# cbd-1 Chitin-binding domain protein cbd-1, Caenorhabditis elegans [O45599]

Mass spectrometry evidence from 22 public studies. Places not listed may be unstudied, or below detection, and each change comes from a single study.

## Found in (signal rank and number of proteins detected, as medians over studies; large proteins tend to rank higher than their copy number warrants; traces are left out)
gravid adult — #470 of 3400 (1 study)
whole organism — #820 of 3800 (7 studies, 210 to 2400)
whole body — #1100 of 5100 (5 studies, 900 to 1400)
germline — #440 of 720 (1 study)
whole animal — #1200 of 4700 (4 studies, 680 to 1800)
young adult — #1100 of 3300 (2 studies, 540 to 1700)
gonad — #1100 of 2500 (1 study)
whole worm — #910 of 1400 (1 study)

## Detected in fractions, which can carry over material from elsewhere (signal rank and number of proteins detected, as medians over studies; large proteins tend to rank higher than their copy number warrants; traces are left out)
whole animal, insoluble fraction — #350 of 3900 (1 study)
whole animal, polysomes — #460 of 2900 (1 study)

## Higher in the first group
day 6 vs day 0, wild type [insoluble protein aggregates from Caenorhabditis elegans]: 4.8× (n=3)
day 5 vs day 1 of adulthood, wild type [whole adult C. elegans worms]: 1.6× (n=4)
day 15 vs day 1 of adulthood, wild type [whole adult C. elegans worms]: 1.7× (n=4)
adult day 12 vs adult day 2, both control RNAi [whole adult Caenorhabditis elegans worms fed E. coli HT115]: 1.8× (n=5)
vhl-1(ok161) mutant vs wild type [young adult Caenorhabditis elegans worms]: 2.1× (n=3)
cisplatin (300 ug/ml, 6 h) vs untreated, in sek-1 mutants [1-day-old adult Caenorhabditis elegans sek-1 mutant worms]: 1.4× (n=4)

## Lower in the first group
metformin (100 mM) vs untreated, in wild-type worms [whole wild-type Caenorhabditis elegans worms grown on E. coli]: 1.7× (n=3)
D76N β2-microglobulin expression vs control strain [whole day-5 adult Caenorhabditis elegans (smg-1 background strain PD8120) grown at 25°C]: 1.7× (n=3)

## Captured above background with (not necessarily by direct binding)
anti-Lys48-linked polyubiquitin IP vs anti-FLAG control IP [immunoprecipitates from wild-type Caenorhabditis elegans at day 5 of adulthood]: quantified only in K48 polyUb IP (n=3)